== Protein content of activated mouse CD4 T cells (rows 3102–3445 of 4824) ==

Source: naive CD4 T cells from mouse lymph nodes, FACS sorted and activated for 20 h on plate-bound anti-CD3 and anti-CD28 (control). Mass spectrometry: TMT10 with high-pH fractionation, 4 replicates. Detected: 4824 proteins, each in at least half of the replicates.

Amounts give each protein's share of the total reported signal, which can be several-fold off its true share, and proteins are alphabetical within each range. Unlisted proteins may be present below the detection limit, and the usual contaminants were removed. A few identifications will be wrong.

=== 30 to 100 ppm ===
gene,protein name
Abracl,Costars family protein ABRACL
Abraxas1,BRCA1-A complex subunit Abraxas 1
Acad10,Acyl-CoA dehydrogenase family member 10
Acot8,Acyl-coenzyme A thioesterase 8
Acp1,Low molecular weight phosphotyrosine protein phosphatase
Actr10,Actin-related protein 10
Actr1b,Beta-centractin
Acyp1,Acylphosphatase-1
Adck1,AarF domain-containing protein kinase 1
Aebp2,Zinc finger protein AEBP2
Ahsa2,Activator of 90 kDa heat shock protein ATPase homolog 2
Akt1s1,Proline-rich AKT1 substrate 1
Amdhd2,N-acetylglucosamine-6-phosphate deacetylase
Ankib1,Ankyrin repeat and IBR domain-containing protein 1
Ankrd28,Serine/threonine-protein phosphatase 6 regulatory ankyrin repeat subunit A
Ano10,Anoctamin-10
Ap1b1,AP-1 complex subunit beta-1
Appbp2,Amyloid protein-binding protein 2
Arhgap15,Rho GTPase-activating protein 15
Arhgap31,Rho GTPase-activating protein 31
Arpc5,Actin-related protein 2/3 complex subunit 5
As3mt,Arsenite methyltransferase
Asnsd1,Asparagine synthetase domain-containing protein 1
Atp6ap1,V-type proton ATPase subunit S1
Atp6ap2,Renin receptor
Atp6v0d1,V-type proton ATPase subunit d 1
Atxn3,Ataxin-3
Bahd1,Bromo adjacent homology domain-containing 1 protein
Bcl11b,B-cell lymphoma/leukemia 11B
Bcl2,Apoptosis regulator Bcl-2
Bcl7a,B-cell CLL/lymphoma 7 protein family member A
Bltp3b,Bridge-like lipid transfer protein family member 3B
Blzf1,Golgin-45
Bpgm,Bisphosphoglycerate mutase
Bphl,Serine hydrolase BPHL
Brca1,Breast cancer type 1 susceptibility protein homolog
Brd8,Bromodomain-containing protein 8
Brip1,Fanconi anemia group J protein homolog
Brms1l,Breast cancer metastasis-suppressor 1-like protein
Calcoco1,Calcium-binding and coiled-coil domain-containing protein 1
Camk2d,Calcium/calmodulin-dependent protein kinase type II subunit delta
Camk2g,Calcium/calmodulin-dependent protein kinase type II subunit gamma
Casc3,Protein CASC3
Cbx4,E3 SUMO-protein ligase CBX4
Ccdc117,Coiled-coil domain-containing protein 117
Ccdc59,Thyroid transcription factor 1-associated protein 26
Ccne1,G1/S-specific cyclin-E1
Cdan1,Codanin-1
Cdk2/Cdk3,Cyclin-dependent kinase 2
Cenpe,Centromere-associated protein E
Cenpu,Centromere protein U
Cep170,Centrosomal protein of 170 kDa
Cfap20,Cilia- and flagella-associated protein 20
Chdh,"Choline dehydrogenase, mitochondrial"
Chlsn,Cholesin
Chmp4b,Charged multivesicular body protein 4b
Ciapin1,Anamorsin
Clic4,Chloride intracellular channel protein 4
Clpp,"ATP-dependent Clp protease proteolytic subunit, mitochondrial"
Cog6,Conserved oligomeric Golgi complex subunit 6
Col1a1,Collagen alpha-1(I) chain
Cox10,"Protoheme IX farnesyltransferase, mitochondrial"
Csad,Cysteine sulfinic acid decarboxylase
Cwf19l1,CWF19-like protein 1
Cwf19l2,CWF19-like protein 2
Cyth2,Cytohesin-2
Ddhd1,Phospholipase DDHD1
Derl1,Derlin-1
Dhcr7,7-dehydrocholesterol reductase
Dhps,Deoxyhypusine synthase
Dhx34,Probable ATP-dependent RNA helicase DHX34
Diaph2,Protein diaphanous homolog 2
Dok1,Docking protein 1
Dpp9,Dipeptidyl peptidase 9
Dr1,Protein Dr1
Dtx3l,E3 ubiquitin-protein ligase DTX3L
Dusp11,RNA/RNP complex-1-interacting phosphatase
Ears2,"Nondiscriminating glutamyl-tRNA synthetase EARS2, mitochondrial"
Efemp1,EGF-containing fibulin-like extracellular matrix protein 1
Eif1b/Eif1,Eukaryotic translation initiation factor 1b
Eif2s3y,"Eukaryotic translation initiation factor 2 subunit 3, Y-linked"
Eloa,Elongin-A
Epm2aip1,EPM2A-interacting protein 1
Eral1,"GTPase Era, mitochondrial"
Erlin2,Erlin-2
Exoc8,Exocyst complex component 8
Exog,"Nuclease EXOG, mitochondrial"
Farp1,"FERM, ARHGEF and pleckstrin domain-containing protein 1"
Fastkd2,"FAST kinase domain-containing protein 2, mitochondrial"
Fbn1,Fibrillin-1
Fbxw8,F-box/WD repeat-containing protein 8
Fem1b,Protein fem-1 homolog B
Fibp,Acidic fibroblast growth factor intracellular-binding protein
Fnta,Protein farnesyltransferase/geranylgeranyltransferase type-1 subunit alpha
Foxp1,Forkhead box protein P1
Fra10ac1,Protein FRA10AC1 homolog
Galns,N-acetylgalactosamine-6-sulfatase
Gatd1,Glutamine amidotransferase-like class 1 domain-containing protein 1
Gbp3,Guanylate-binding protein 3
Gcdh,"Glutaryl-CoA dehydrogenase, mitochondrial"
Gdap2,Ganglioside-induced differentiation-associated protein 2
Gde1,Glycerophosphodiester phosphodiesterase 1
Gga3,ADP-ribosylation factor-binding protein GGA3
Glmp,Glycosylated lysosomal membrane protein
Gmds,"GDP-mannose 4,6 dehydratase"
Golga7,Golgin subfamily A member 7
Gsk3b,Glycogen synthase kinase-3 beta
Gtf3c5,General transcription factor 3C polypeptide 5
Gtpbp8,GTP-binding protein 8
Guk1,Guanylate kinase
Hdhd2,Haloacid dehalogenase-like hydrolase domain-containing protein 2
Hmgcl,"Hydroxymethylglutaryl-CoA lyase, mitochondrial"
Hnrnpdl,Heterogeneous nuclear ribonucleoprotein D-like
Hprt1,Hypoxanthine-guanine phosphoribosyltransferase
Hsd11b1,11-beta-hydroxysteroid dehydrogenase 1
Hsd17b11,Estradiol 17-beta-dehydrogenase 11
Hsdl1,Inactive hydroxysteroid dehydrogenase-like protein 1
Hspbap1,HSPB1-associated protein 1
Il12rb1,Interleukin-12 receptor subunit beta-1
Ilvbl,2-hydroxyacyl-CoA lyase 2
Ints15,Integrator complex subunit 15
Ints8,Integrator complex subunit 8
Irak2,Interleukin-1 receptor-associated kinase-like 2
Isg15,Ubiquitin-like protein ISG15
Itch,E3 ubiquitin-protein ligase Itchy
Jade3,Protein Jade-3
Jund/Jun,Transcription factor JunD
Kansl1,KAT8 regulatory NSL complex subunit 1
Kdm4b,Lysine-specific demethylase 4B
Kin,DNA/RNA-binding protein KIN17
Kmt2d,Histone-lysine N-methyltransferase 2D
Lactb2,Endoribonuclease LACTB2
Lancl2,LanC-like protein 2
Lgals1,Galectin-1
Lin7c/Lin7b/Lin7a,Protein lin-7 homolog C
Lmf1,Lipase maturation factor 1
Lmf2,Lipase maturation factor 2
Ly6c1/Ly6c2,Lymphocyte antigen 6C1
Lztfl1,Leucine zipper transcription factor-like protein 1
Mad2l1,Mitotic spindle assembly checkpoint protein MAD2A
Map2k3,Dual specificity mitogen-activated protein kinase kinase 3
Map2k4,Dual specificity mitogen-activated protein kinase kinase 4
Map2k6,Dual specificity mitogen-activated protein kinase kinase 6
Map3k2,Mitogen-activated protein kinase kinase kinase 2
Max,Protein max
Mbd3,Methyl-CpG-binding domain protein 3
Mecr,"Enoyl-[acyl-carrier-protein] reductase, mitochondrial"
Med26,Mediator of RNA polymerase II transcription subunit 26
Mfsd6,Major facilitator superfamily domain-containing protein 6
Mkrn2,E3 ubiquitin-protein ligase makorin-2
Mns1,Meiosis-specific nuclear structural protein 1
Mob3a,MOB kinase activator 3A
Mon1b,Vacuolar fusion protein MON1 homolog B
Morf4l2,Mortality factor 4-like protein 2
Mpg,DNA-3-methyladenine glycosylase
Mrm3,"rRNA methyltransferase 3, mitochondrial"
Mrpl23,Large ribosomal subunit protein uL23m
Mrps18b,Small ribosomal subunit protein mS40
Mrps2,Small ribosomal subunit protein uS2m
Mrps31,Small ribosomal subunit protein mS31
Mrps7,Small ribosomal subunit protein uS7m
Mrs2,"Magnesium transporter MRS2 homolog, mitochondrial"
Mta3,Metastasis-associated protein MTA3
Mtf2,Metal-response element-binding transcription factor 2
Mtfr1l,Mitochondrial fission regulator 1-like
Mtg1,Mitochondrial ribosome-associated GTPase 1
Mthfsd,Methenyltetrahydrofolate synthase domain-containing protein
Mtnd4,NADH-ubiquinone oxidoreductase chain 4
Mtrf1l,"Peptide chain release factor 1-like, mitochondrial"
Mvd,Diphosphomevalonate decarboxylase
Myef2,Myelin expression factor 2
Naa16,"N-alpha-acetyltransferase 16, NatA auxiliary subunit"
Naa40,N-alpha-acetyltransferase 40
Nae1,NEDD8-activating enzyme E1 regulatory subunit
Naga,Alpha-N-acetylgalactosaminidase
Napg,Gamma-soluble NSF attachment protein
Nasp,Nuclear autoantigenic sperm protein
Ncapg2,Condensin-2 complex subunit G2
Ndc80,Kinetochore protein NDC80 homolog
Ndfip1,NEDD4 family-interacting protein 1
Ndrg3,Protein NDRG3
Ndufaf5,"Arginine-hydroxylase NDUFAF5, mitochondrial"
Ndufv2,"NADH dehydrogenase [ubiquinone] flavoprotein 2, mitochondrial"
Nemp2,Nuclear envelope integral membrane protein 2
Nfkbib,NF-kappa-B inhibitor beta
Nfkbil1,NF-kappa-B inhibitor-like protein 1
Nipsnap1,Protein NipSnap homolog 1
Nipsnap2,Protein NipSnap homolog 2
Nktr,NK-tumor recognition protein
Noa1,Nitric oxide-associated protein 1
Nol9,Polynucleotide 5'-hydroxyl-kinase NOL9
Nr2c2,Nuclear receptor subfamily 2 group C member 2
Nr3c1,Glucocorticoid receptor
Nrm,Nurim
Nsd2,Histone-lysine N-methyltransferase NSD2
Nt5c2,Cytosolic purine 5'-nucleotidase
Nudt19,Acyl-coenzyme A diphosphatase NUDT19
Nudt5,ADP-sugar pyrophosphatase
Nup62,Nuclear pore glycoprotein p62
Ociad1,OCIA domain-containing protein 1
Opa3,Optic atrophy 3 protein homolog
Orai1,Calcium release-activated calcium channel protein 1
Orc2,Origin recognition complex subunit 2
Osbpl11,Oxysterol-binding protein-related protein 11
Otulinl,Inactive ubiquitin thioesterase OTULINL
Pan3,PAN2-PAN3 deadenylation complex subunit Pan3
Papss1,Bifunctional 3'-phosphoadenosine 5'-phosphosulfate synthase 1
Pbxip1,Pre-B-cell leukemia transcription factor-interacting protein 1
Pclaf,PCNA-associated factor
Pdcd2,Programmed cell death protein 2
Pdxk,Pyridoxal kinase
Pex11b,Peroxisomal membrane protein 11B
Pex5,Peroxisomal targeting signal 1 receptor
Pgghg,Protein-glucosylgalactosylhydroxylysine glucosidase
Pgrmc1,Membrane-associated progesterone receptor component 1
Phactr4,Phosphatase and actin regulator 4
Phpt1,14 kDa phosphohistidine phosphatase
Pi4kb,Phosphatidylinositol 4-kinase beta
Pias4,E3 SUMO-protein ligase PIAS4
Pigx,"GPI alpha-1,4-mannosyltransferase I, stabilizing subunit"
Pik3cg,"Phosphatidylinositol 4,5-bisphosphate 3-kinase catalytic subunit gamma isoform"
Pip5k1c,Phosphatidylinositol 4-phosphate 5-kinase type-1 gamma
Pisd,"Phosphatidylserine decarboxylase proenzyme, mitochondrial"
Pja1,E3 ubiquitin-protein ligase Praja-1
Plbd2,Putative phospholipase B-like 2
Plekha1,Pleckstrin homology domain-containing family A member 1
Pmvk,Phosphomevalonate kinase
Pole3,DNA polymerase epsilon subunit 3
Polr3e,DNA-directed RNA polymerase III subunit RPC5
Polrmt,"DNA-directed RNA polymerase, mitochondrial"
Pop5,Ribonuclease P/MRP protein subunit POP5
Ppfibp1,Liprin-beta-1
Ppil2,RING-type E3 ubiquitin-protein ligase PPIL2
Ppm1b,Protein phosphatase 1B
Ppme1,Protein phosphatase methylesterase 1
Ppp1cc,Serine/threonine-protein phosphatase PP1-gamma catalytic subunit
Ppp2r5a,Serine/threonine-protein phosphatase 2A 56 kDa regulatory subunit alpha isoform
Ppp4r1,Serine/threonine-protein phosphatase 4 regulatory subunit 1
Prdx1,Peroxiredoxin-1
Prepl,Prolyl endopeptidase-like
Prmt3,Protein arginine N-methyltransferase 3
Prpf38b,Pre-mRNA-splicing factor 38B
Psmd7,26S proteasome non-ATPase regulatory subunit 7
Ptgfrn,Prostaglandin F2 receptor negative regulator
Ptpn12,Tyrosine-protein phosphatase non-receptor type 12
Pum2,Pumilio homolog 2
Qdpr,Dihydropteridine reductase
Rab5a,Ras-related protein Rab-5A
Rabgap1l,Rab GTPase-activating protein 1-like
Raf1,RAF proto-oncogene serine/threonine-protein kinase
Rai1,Retinoic acid-induced protein 1
Ralbp1,RalA-binding protein 1
Rap2b,Ras-related protein Rap-2b
Rbl2,Retinoblastoma-like protein 2
Rbm28,RNA-binding protein 28
Rbmx,"RNA-binding motif protein, X chromosome"
Rcn2,Reticulocalbin-2
Recql4,ATP-dependent DNA helicase Q4
Reps1,RalBP1-associated Eps domain-containing protein 1
Rgs3,Regulator of G-protein signaling 3
Rhoh,Rho-related GTP-binding protein RhoH
Rilpl2,RILP-like protein 2
Rpa2,Replication protein A 32 kDa subunit
Rsl24d1,Probable ribosome biogenesis protein RLP24
Rsu1,Ras suppressor protein 1
Rusf1,RUS family member 1
Rxrb,Retinoic acid receptor RXR-beta
S100pbp,S100P-binding protein
Saraf,Store-operated calcium entry-associated regulatory factor
Sema7a,Semaphorin-7A
Sfxn2,Sideroflexin-2
Sgf29,SAGA-associated factor 29
Shprh,E3 ubiquitin-protein ligase SHPRH
Sik2,Serine/threonine-protein kinase SIK2
Sin3b,Paired amphipathic helix protein Sin3b
Sirt1,NAD-dependent protein deacetylase sirtuin-1
Sirt2,NAD-dependent protein deacetylase sirtuin-2
Skic8,Superkiller complex protein 8
Slc12a2,Solute carrier family 12 member 2
Slc25a19,Mitochondrial thiamine pyrophosphate carrier
Slc25a24,Mitochondrial adenyl nucleotide antiporter SLC25A24
Slc28a2,Sodium/nucleoside cotransporter 2
Smad3/Smad2,Mothers against decapentaplegic homolog 3
Smap2,Stromal membrane-associated protein 2
Snx18,Sorting nexin-18
Snx27,Sorting nexin-27
Spry1,Protein sprouty homolog 1
St3gal1,"CMP-N-acetylneuraminate-beta-galactosamide-alpha-2,3-sialyltransferase 1"
Stambp,STAM-binding protein
Stard3nl,STARD3 N-terminal-like protein
Steep1,STING ER exit protein
Stn1,CST complex subunit STN1
Strn4,Striatin-4
Synj1,Synaptojanin-1
Taf11,Transcription initiation factor TFIID subunit 11
Taf2,Transcription initiation factor TFIID subunit 2
Taf6,Transcription initiation factor TFIID subunit 6
Tamm41,"Phosphatidate cytidylyltransferase, mitochondrial"
Tars3,"Threonine--tRNA ligase 2, cytoplasmic"
Tasor,Protein TASOR
Tbc1d22a,TBC1 domain family member 22A
Tbcel,Tubulin-specific chaperone cofactor E-like protein
Tbrg1,Transforming growth factor beta regulator 1
Tdp2,Tyrosyl-DNA phosphodiesterase 2
Timm29,Mitochondrial import inner membrane translocase subunit Tim29
Tkfc,Triokinase/FMN cyclase
Tlk1,Serine/threonine-protein kinase tousled-like 1
Tm9sf1,Transmembrane 9 superfamily member 1
Tmem104,Transmembrane protein 104
Tmem160,Transmembrane protein 160
Tmem168,Transmembrane protein 168
Tmem214,Transmembrane protein 214
Tmem245,Transmembrane protein 245
Tom1,Target of Myb1 membrane trafficking protein
Trappc1,Trafficking protein particle complex subunit 1
Trappc10,Trafficking protein particle complex subunit 10
Trim21,E3 ubiquitin-protein ligase TRIM21
Trim34a,E3 ubiquitin-protein ligase TRIM34A
Trip10,Cdc42-interacting protein 4
Trip4,Activating signal cointegrator 1
Trpv2,Transient receptor potential cation channel subfamily V member 2
Tspan13,Tetraspanin-13
Tspyl1,Testis-specific Y-encoded-like protein 1
Ttc5,Tetratricopeptide repeat protein 5
Ttc7a,Tetratricopeptide repeat protein 7A
Ttpal,Alpha-tocopherol transfer protein-like
Uckl1,Uridine-cytidine kinase-like 1
Unc119b,Protein unc-119 homolog B
Usp1,Ubiquitin carboxyl-terminal hydrolase 1
Utp11,Probable U3 small nucleolar RNA-associated protein 11
Vkorc1,Vitamin K epoxide reductase complex subunit 1
Vps45,Vacuolar protein sorting-associated protein 45
Vps8,Vacuolar protein sorting-associated protein 8 homolog
Wdr48,WD repeat-containing protein 48
Wdr89,WD repeat-containing protein 89
Wwp2,NEDD4-like E3 ubiquitin-protein ligase WWP2
Ydjc,Carbohydrate deacetylase
Yeats2,YEATS domain-containing protein 2
Yme1l1,ATP-dependent zinc metalloprotease YME1L1
Ythdc1,YTH domain-containing protein 1
Ywhab,14-3-3 protein beta/alpha
Zfp91,E3 ubiquitin-protein ligase ZFP91
Zfyve19,Abscission/NoCut checkpoint regulator
Zwilch,Protein zwilch homolog